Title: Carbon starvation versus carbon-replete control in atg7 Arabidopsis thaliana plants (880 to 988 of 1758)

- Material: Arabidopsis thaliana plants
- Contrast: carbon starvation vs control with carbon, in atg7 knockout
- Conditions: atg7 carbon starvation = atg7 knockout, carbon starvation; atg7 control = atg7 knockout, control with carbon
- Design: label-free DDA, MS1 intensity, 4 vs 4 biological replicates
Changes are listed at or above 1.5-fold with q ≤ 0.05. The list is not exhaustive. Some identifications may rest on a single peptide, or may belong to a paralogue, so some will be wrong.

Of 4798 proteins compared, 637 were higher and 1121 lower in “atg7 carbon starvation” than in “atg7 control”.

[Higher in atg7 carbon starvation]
{"Gene": "RPL27AC", "Protein id": "P49637", "Protein name": "Large ribosomal subunit protein uL15x", "Fold": "1.8-fold", "Same direction in": "4/4", "q": 0.003}
{"Gene": "At4g16800", "Protein id": "F4JML5", "Protein name": "Probable enoyl-CoA hydratase 2, mitochondrial", "Fold": "1.8-fold", "Same direction in": "4/4", "q": 0.001}
{"Gene": "At4g37550", "Protein id": "AT4G37550", "Protein name": "Acetamidase/Formamidase family protein", "Fold": "1.8-fold", "Same direction in": "4/4", "q": "7e-06"}
{"Gene": "At1g11930", "Protein id": "AT1G11930", "Protein name": "Pyridoxal phosphate homeostasis protein", "Fold": "1.8-fold", "Same direction in": "4/4", "q": 0.0001}
{"Gene": "At3g01980", "Protein id": "AT3G01980", "Protein name": "NAD(P)-binding Rossmann-fold superfamily protein", "Fold": "1.8-fold", "Same direction in": "4/4", "q": 0.0001}
{"Gene": "JAL25", "Protein id": "O22829", "Protein name": "Jacalin-related lectin 25", "Fold": "1.8-fold", "Same direction in": "4/4", "q": 0.005}
{"Gene": "AKR4C9", "Protein id": "Q0PGJ6", "Protein name": "NADPH-dependent aldo-keto reductase, chloroplastic", "Fold": "1.8-fold", "Same direction in": "4/4", "q": 0.006}
{"Gene": "At4g31140", "Protein id": "Q9M088", "Protein name": "Glucan endo-1,3-beta-glucosidase 5", "Fold": "1.8-fold", "Same direction in": "4/4", "q": 0.0003}
{"Gene": "ARGAH2", "Protein id": "Q9ZPF5", "Protein name": "Arginase 2, chloroplastic/mitochondrial", "Fold": "1.8-fold", "Same direction in": "4/4", "q": "3e-05"}
{"Gene": "CLPX1", "Protein id": "Q9FK07", "Protein name": "CLP protease regulatory subunit CLPX1, mitochondrial", "Fold": "1.8-fold", "Same direction in": "4/4", "q": 0.004}
{"Gene": "SEC23E", "Protein id": "Q9LUG1", "Protein name": "Protein transport protein SEC23 E", "Fold": "1.7-fold", "Same direction in": "4/4", "q": 0.0003}
{"Gene": "At3g53180", "Protein id": "AT3G53180", "Protein name": "nodulin/glutamine synthase-like protein", "Fold": "1.7-fold", "Same direction in": "4/4", "q": "4e-06"}
{"Gene": "UGT74F2", "Protein id": "O22822", "Protein name": "UDP-glycosyltransferase 74F2", "Fold": "1.7-fold", "Same direction in": "4/4", "q": 0.0007}
{"Gene": "ALDH12A1", "Protein id": "Q8VZC3", "Protein name": "Delta-1-pyrroline-5-carboxylate dehydrogenase 12A1, mitochondrial", "Fold": "1.7-fold", "Same direction in": "4/4", "q": "5e-06"}
{"Gene": "AT3G53990.1", "Protein id": "AT3G53990.1", "Protein name": "Universal stress protein", "Fold": "1.7-fold", "Same direction in": "4/4", "q": "1e-06"}
{"Gene": "PCBER1", "Protein id": "Q9T030", "Protein name": "Phenylcoumaran benzylic ether reductase 1", "Fold": "1.7-fold", "Same direction in": "4/4", "q": "6e-06"}
{"Gene": "At2g17845", "Protein id": "AT2G17845", "Protein name": "NAD(P)-binding Rossmann-fold superfamily protein", "Fold": "1.7-fold", "Same direction in": "4/4", "q": 0.01}
{"Gene": "At2g44050", "Protein id": "O80575", "Protein name": "6,7-dimethyl-8-ribityllumazine synthase, chloroplastic", "Fold": "1.7-fold", "Same direction in": "4/4", "q": "1e-06"}
{"Gene": "At1g23440", "Protein id": "AT1G23440", "Protein name": "(thale cress) hypothetical protein", "Fold": "1.7-fold", "Same direction in": "4/4", "q": "7e-05"}
{"Gene": "RTNLB4", "Protein id": "Q9FFS0", "Protein name": "Reticulon-like protein B4", "Fold": "1.7-fold", "Same direction in": "4/4", "q": 0.009}
{"Gene": "At2g23120", "Protein id": "AT2G23120", "Protein name": "Expressed protein", "Fold": "1.7-fold", "Same direction in": "4/4", "q": 0.0007}
{"Gene": "NSP4", "Protein id": "O04316", "Protein name": "Thiohydroximate-O-sulfate sulfur/sulfate-lyase (nitrile-forming) NSP4", "Fold": "1.7-fold", "Same direction in": "4/4", "q": 0.01}
{"Gene": "At4g11860", "Protein id": "AT4G11860", "Protein name": "Uncharacterized protein AT4g11860", "Fold": "1.7-fold", "Same direction in": "4/4", "q": 0.007}
{"Gene": "XPO1B", "Protein id": "F4IZR5", "Protein name": "Protein EXPORTIN 1B", "Fold": "1.7-fold", "Same direction in": "4/4", "q": 0.03}
{"Gene": "ACX1", "Protein id": "O65202", "Protein name": "Peroxisomal acyl-coenzyme A oxidase 1", "Fold": "1.7-fold", "Same direction in": "4/4", "q": "1e-05"}
{"Gene": "IPP1", "Protein id": "Q38929", "Protein name": "Isopentenyl-diphosphate Delta-isomerase I, chloroplastic", "Fold": "1.7-fold", "Same direction in": "4/4", "q": 0.002}
{"Gene": "UGT92A1", "Protein id": "Q9LXV0", "Protein name": "UDP-glycosyltransferase 92A1", "Fold": "1.7-fold", "Same direction in": "4/4", "q": 0.0009}
{"Gene": "At3g17020", "Protein id": "AT3G17020", "Protein name": "AT3g17020/K14A17_14", "Fold": "1.7-fold", "Same direction in": "4/4", "q": "1e-05"}
{"Gene": "RPP13L4", "Protein id": "Q38834", "Protein name": "Disease resistance RPP13-like protein 4", "Fold": "1.7-fold", "Same direction in": "4/4", "q": 0.0003}
{"Gene": "At2g16710", "Protein id": "Q8LBM4", "Protein name": "Iron-sulfur assembly protein IscA-like 1, mitochondrial", "Fold": "1.7-fold", "Same direction in": "4/4", "q": 0.004}
{"Gene": "At4g04320", "Protein id": "AT4G04320", "Protein name": "Malonyl-CoA decarboxylase family protein", "Fold": "1.7-fold", "Same direction in": "4/4", "q": 0.0001}
{"Gene": "ERDJ2A", "Protein id": "Q0WT48", "Protein name": "DnaJ protein ERDJ2A", "Fold": "1.7-fold", "Same direction in": "4/4", "q": 0.0004}
{"Gene": "At1g77122", "Protein id": "AT1G77122", "Protein name": "At1g77122", "Fold": "1.7-fold", "Same direction in": "4/4", "q": 0.02}
{"Gene": "APP1", "Protein id": "F4JQH3", "Protein name": "Aminopeptidase P1", "Fold": "1.7-fold", "Same direction in": "4/4", "q": "1e-05"}
{"Gene": "UGT74D1", "Protein id": "Q9SKC5", "Protein name": "UDP-glycosyltransferase 74D1", "Fold": "1.7-fold", "Same direction in": "4/4", "q": "4e-05"}
{"Gene": "PUR7", "Protein id": "P38025", "Protein name": "Phosphoribosylaminoimidazole-succinocarboxamide synthase, chloroplastic", "Fold": "1.7-fold", "Same direction in": "4/4", "q": "5e-05"}
{"Gene": "OBAP1A", "Protein id": "Q9ZVY7", "Protein name": "Oil body-associated protein 1A", "Fold": "1.7-fold", "Same direction in": "4/4", "q": 0.0004}
{"Gene": "4CLL7", "Protein id": "Q9M0X9", "Protein name": "4-coumarate--CoA ligase-like 7", "Fold": "1.7-fold", "Same direction in": "4/4", "q": "3e-05"}
{"Gene": "At5g65750", "Protein id": "AT5G65750", "Protein name": "2-oxoglutarate dehydrogenase, E1 component", "Fold": "1.7-fold", "Same direction in": "4/4", "q": "7e-06"}
{"Gene": "GLPK", "Protein id": "Q9M8L4", "Protein name": "Glycerol kinase", "Fold": "1.7-fold", "Same direction in": "4/4", "q": "5e-06"}
{"Gene": "FIS1A", "Protein id": "Q9M1J1", "Protein name": "Mitochondrial fission 1 protein A", "Fold": "1.7-fold", "Same direction in": "4/4", "q": 0.0004}
{"Gene": "At1g71170", "Protein id": "Q9C991", "Protein name": "Probable 3-hydroxyisobutyrate dehydrogenase-like 2, mitochondrial", "Fold": "1.7-fold", "Same direction in": "4/4", "q": 0.003}
{"Gene": "At5g43520", "Protein id": "AT5G43520", "Protein name": "Cysteine/Histidine-rich C1 domain family protein", "Fold": "1.7-fold", "Same direction in": "4/4", "q": 0.001}
{"Gene": "EBM", "Protein id": "Q75W54", "Protein name": "Mannosylglycoprotein endo-beta-mannosidase", "Fold": "1.7-fold", "Same direction in": "4/4", "q": 0.0001}
{"Gene": "At5g25070", "Protein id": "AT5G25070", "Protein name": "Neurofilament light protein", "Fold": "1.7-fold", "Same direction in": "4/4", "q": 0.002}
{"Gene": "At5g65910", "Protein id": "AT5G65910", "Protein name": "BSD domain-containing protein", "Fold": "1.7-fold", "Same direction in": "4/4", "q": 0.0006}
{"Gene": "At4g17830", "Protein id": "Q9C5C4", "Protein name": "Acetylornithine deacetylase", "Fold": "1.7-fold", "Same direction in": "4/4", "q": "1e-05"}
{"Gene": "At1g08110", "Protein id": "Q8H0V3", "Protein name": "Lactoylglutathione lyase", "Fold": "1.7-fold", "Same direction in": "4/4", "q": "2e-05"}
{"Gene": "At1g03210", "Protein id": "AT1G03210", "Protein name": "Uncharacterized protein", "Fold": "1.7-fold", "Same direction in": "4/4", "q": 0.0007}
{"Gene": "At3g17770", "Protein id": "AT3G17770", "Protein name": "At3g17770", "Fold": "1.7-fold", "Same direction in": "4/4", "q": 0.0001}
{"Gene": "HSP70-8", "Protein id": "Q9SKY8", "Protein name": "Heat shock 70 kDa protein 8", "Fold": "1.7-fold", "Same direction in": "4/4", "q": 0.003}
{"Gene": "At5g10830", "Protein id": "AT5G10830", "Protein name": "(thale cress) hypothetical protein", "Fold": "1.7-fold", "Same direction in": "4/4", "q": 0.02}
{"Gene": "ACH2", "Protein id": "F4HU51", "Protein name": "Acyl-CoA hydrolase 2", "Fold": "1.7-fold", "Same direction in": "4/4", "q": "2e-05"}
{"Gene": "FTSH11", "Protein id": "Q9FGM0", "Protein name": "ATP-dependent zinc metalloprotease FTSH 11, chloroplastic/mitochondrial", "Fold": "1.7-fold", "Same direction in": "4/4", "q": 0.01}
{"Gene": "At4g38790", "Protein id": "AT4G38790", "Protein name": "ER lumen protein retaining receptor family protein", "Fold": "1.7-fold", "Same direction in": "4/4", "q": 0.003}

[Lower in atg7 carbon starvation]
{"Gene": "LHCB5", "Accession": "Q9XF89", "Description": "Chlorophyll a-b binding protein CP26, chloroplastic", "Fold": "2.8-fold", "Same direction in": "4/4", "q": "2e-06"}
{"Gene": "RH12", "Accession": "Q9M2E0", "Description": "DEAD-box ATP-dependent RNA helicase 12", "Fold": "2.8-fold", "Same direction in": "4/4", "q": 0.03}
{"Gene": "At1g29350", "Accession": "AT1G29350", "Description": "RNA polymerase II degradation factor-like protein (DUF1296)", "Fold": "2.8-fold", "Same direction in": "4/4", "q": 0.0001}
{"Gene": "NRP1", "Accession": "Q9CA59", "Description": "NAP1-related protein 1", "Fold": "2.8-fold", "Same direction in": "4/4", "q": "2e-07"}
{"Gene": "PDH-E1 ALPHA", "Accession": "O24457", "Description": "Pyruvate dehydrogenase E1 component subunit alpha-3, chloroplastic", "Fold": "2.8-fold", "Same direction in": "4/4", "q": "8e-08"}
{"Gene": "BRN1", "Accession": "Q8LFS6", "Description": "RNA-binding protein BRN1", "Fold": "2.8-fold", "Same direction in": "4/4", "q": 0.03}
{"Gene": "APS4", "Accession": "Q9S7D8", "Description": "ATP sulfurylase 4, chloroplastic", "Fold": "2.8-fold", "Same direction in": "4/4", "q": "2e-07"}
{"Gene": "RNP1", "Accession": "Q8W034", "Description": "Heterogeneous nuclear ribonucleoprotein 1", "Fold": "2.8-fold", "Same direction in": "4/4", "q": "2e-05"}
{"Gene": "At5g16590", "Accession": "Q9FMD7", "Description": "Probable inactive receptor kinase At5g16590", "Fold": "2.8-fold", "Same direction in": "4/4", "q": 0.002}
{"Gene": "At4g18970", "Accession": "Q93YW8", "Description": "GDSL esterase/lipase At4g18970", "Fold": "2.8-fold", "Same direction in": "2/2", "q": 0.0002}
{"Gene": "CPN10-1", "Accession": "Q9M1C2", "Description": "10 kDa chaperonin 1, chloroplastic", "Fold": "2.8-fold", "Same direction in": "4/4", "q": "3e-06"}
{"Gene": "EIF4B1", "Accession": "Q9LIN5", "Description": "Eukaryotic translation initiation factor 4B1", "Fold": "2.8-fold", "Same direction in": "4/4", "q": 0.02}
{"Gene": "CCR4-1", "Accession": "Q8W0Z9", "Description": "Carbon catabolite repressor protein 4 homolog 1", "Fold": "2.8-fold", "Same direction in": "4/4", "q": "2e-06"}
{"Gene": "At3g07300", "Accession": "AT3G07300", "Description": "Translation initiation factor eIF2B subunit beta", "Fold": "2.8-fold", "Same direction in": "4/4", "q": 0.01}
{"Gene": "psaC", "Accession": "P62090", "Description": "Photosystem I iron-sulfur center", "Fold": "2.8-fold", "Same direction in": "4/4", "q": "1e-06"}
{"Gene": "APG3", "Accession": "Q8RX79", "Description": "Peptide chain release factor APG3, chloroplastic", "Fold": "2.8-fold", "Same direction in": "4/4", "q": 0.004}
{"Gene": "NIFU2", "Accession": "Q93W20", "Description": "NifU-like protein 2, chloroplastic", "Fold": "2.8-fold", "Same direction in": "4/4", "q": "2e-06"}
{"Gene": "CFM3B", "Accession": "F4JVH1", "Description": "CRM-domain containing factor CFM3B, chloroplastic", "Fold": "2.8-fold", "Same direction in": "4/4", "q": "7e-05"}
{"Gene": "At5g19370", "Accession": "Q93WI0", "Description": "Rhodanese-like/PpiC domain-containing protein 12, chloroplastic", "Fold": "2.8-fold", "Same direction in": "4/4", "q": "1e-06"}
{"Gene": "FKBP19", "Accession": "Q9LYR5", "Description": "Peptidyl-prolyl cis-trans isomerase FKBP19, chloroplastic", "Fold": "2.7-fold", "Same direction in": "4/4", "q": 0.001}
{"Gene": "DWF5", "Accession": "Q9LDU6", "Description": "7-dehydrocholesterol reductase", "Fold": "2.7-fold", "Same direction in": "4/4", "q": 0.001}
{"Gene": "P67", "Accession": "Q8GWE0", "Description": "Pentatricopeptide repeat-containing protein At4g16390, chloroplastic", "Fold": "2.7-fold", "Same direction in": "4/4", "q": "4e-06"}
{"Gene": "NOP2A", "Accession": "Q9FG73", "Description": "25S rRNA (cytosine-C(5))-methyltransferase NOP2A", "Fold": "2.7-fold", "Same direction in": "4/4", "q": 0.004}
{"Gene": "ELP1", "Accession": "Q9FNA4", "Description": "Elongator complex protein 1", "Fold": "2.7-fold", "Same direction in": "4/4", "q": 0.001}
{"Gene": "CYTB5-C", "Accession": "Q9ZNV4", "Description": "Cytochrome B5 isoform C", "Fold": "2.7-fold", "Same direction in": "4/4", "q": "3e-05"}
{"Gene": "AGM2", "Accession": "Q9FYG0", "Description": "Arabinogalactan O-methyltransferase 2", "Fold": "2.7-fold", "Same direction in": "2/2", "q": 0.02}
{"Gene": "At5g02890", "Accession": "AT5G02890", "Description": "HXXXD-type acyl-transferase family protein", "Fold": "2.7-fold", "Same direction in": "4/4", "q": 0.003}
{"Gene": "PETs", "Accession": "Q9SZD6", "Description": "Polyprotein of EF-Ts, chloroplastic", "Fold": "2.7-fold", "Same direction in": "4/4", "q": "1e-07"}
{"Gene": "At3g02320", "Accession": "Q9SRU7", "Description": "tRNA (guanine(26)-N(2))-dimethyltransferase 2", "Fold": "2.7-fold", "Same direction in": "4/4", "q": "1e-06"}
{"Gene": "UBC14", "Accession": "P42747", "Description": "Ubiquitin-conjugating enzyme E2 14", "Fold": "2.7-fold", "Same direction in": "3/3", "q": 0.001}
{"Gene": "ycf2-A", "Accession": "P56786", "Description": "Protein Ycf2", "Fold": "2.7-fold", "Same direction in": "4/4", "q": 0.03}
{"Gene": "CSI1", "Accession": "F4IIM1", "Description": "Protein CELLULOSE SYNTHASE INTERACTIVE 1", "Fold": "2.6-fold", "Same direction in": "4/4", "q": "7e-05"}
{"Gene": "PTAC10", "Accession": "F4JF21", "Description": "Protein PLASTID TRANSCRIPTIONALLY ACTIVE 10", "Fold": "2.6-fold", "Same direction in": "4/4", "q": "1e-05"}
{"Gene": "At1g04140", "Accession": "AT1G04140", "Description": "Transducin family protein / WD-40 repeat family protein", "Fold": "2.6-fold", "Same direction in": "4/4", "q": 0.04}
{"Gene": "At5g49930", "Accession": "AT5G49930", "Description": "embryo defective 1441", "Fold": "2.6-fold", "Same direction in": "4/4", "q": 0.001}
{"Gene": "RSL1", "Accession": "F4ITM1", "Description": "E3 ubiquitin-protein ligase RSL1", "Fold": "2.6-fold", "Same direction in": "4/4", "q": 0.02}
{"Gene": "NUP62", "Accession": "Q8L7F7", "Description": "Nuclear pore complex protein NUP62", "Fold": "2.6-fold", "Same direction in": "4/4", "q": 0.009}
{"Gene": "RIBA1", "Accession": "P47924", "Description": "Bifunctional riboflavin biosynthesis protein RIBA 1, chloroplastic", "Fold": "2.6-fold", "Same direction in": "4/4", "q": "1e-06"}
{"Gene": "THIC", "Accession": "O82392", "Description": "Phosphomethylpyrimidine synthase, chloroplastic", "Fold": "2.6-fold", "Same direction in": "4/4", "q": "3e-06"}
{"Gene": "HCF173", "Accession": "Q8W4D6", "Description": "Protein HIGH CHLOROPHYLL FLUORESCENCE PHENOTYPE 173, chloroplastic", "Fold": "2.6-fold", "Same direction in": "4/4", "q": 0.002}
{"Gene": "SYP43", "Accession": "Q9SUJ1", "Description": "Syntaxin-43", "Fold": "2.6-fold", "Same direction in": "4/4", "q": "1e-05"}
{"Gene": "UBA2A", "Accession": "Q9LES2", "Description": "UBP1-associated protein 2A", "Fold": "2.6-fold", "Same direction in": "4/4", "q": 0.006}
{"Gene": "AATP2", "Accession": "P92935", "Description": "ADP,ATP carrier protein 2, chloroplastic", "Fold": "2.6-fold", "Same direction in": "4/4", "q": "6e-07"}
{"Gene": "ISA3", "Accession": "Q9M0S5", "Description": "Isoamylase 3, chloroplastic", "Fold": "2.6-fold", "Same direction in": "4/4", "q": "4e-05"}
{"Gene": "At3g05500", "Accession": "Q9MA63", "Description": "REF/SRPP-like protein At3g05500", "Fold": "2.6-fold", "Same direction in": "3/3", "q": 0.01}
{"Gene": "DJA6", "Accession": "Q9SJZ7", "Description": "Chaperone protein dnaJ A6, chloroplastic", "Fold": "2.6-fold", "Same direction in": "4/4", "q": 0.02}
{"Gene": "PSBT", "Accession": "Q39195", "Description": "Photosystem II 5 kDa protein, chloroplastic", "Fold": "2.6-fold", "Same direction in": "4/4", "q": "3e-05"}
{"Gene": "LTP5", "Accession": "Q9XFS7", "Description": "Non-specific lipid-transfer protein 5", "Fold": "2.6-fold", "Same direction in": "4/4", "q": "2e-05"}
{"Gene": "RBP47B", "Accession": "Q0WW84", "Description": "Polyadenylate-binding protein RBP47B", "Fold": "2.6-fold", "Same direction in": "4/4", "q": 0.0007}
{"Gene": "At2g28790", "Accession": "AT2G28790", "Description": "Pathogenesis-related thaumatin superfamily protein", "Fold": "2.6-fold", "Same direction in": "4/4", "q": 0.002}
{"Gene": "MOCS3", "Accession": "Q9ZNW0", "Description": "Adenylyltransferase and sulfurtransferase MOCS3", "Fold": "2.6-fold", "Same direction in": "4/4", "q": "4e-05"}
{"Gene": "CPP1", "Accession": "Q9FN50", "Description": "Protein CHAPERONE-LIKE PROTEIN OF POR1, chloroplastic", "Fold": "2.6-fold", "Same direction in": "4/4", "q": 0.0002}
{"Gene": "NAP1;2", "Accession": "Q9ZUP3", "Description": "Nucleosome assembly protein 1;2", "Fold": "2.6-fold", "Same direction in": "4/4", "q": 0.0004}
{"Gene": "PAT07", "Accession": "Q0WQK2", "Description": "Probable protein S-acyltransferase 7", "Fold": "2.6-fold", "Same direction in": "3/3", "q": 0.01}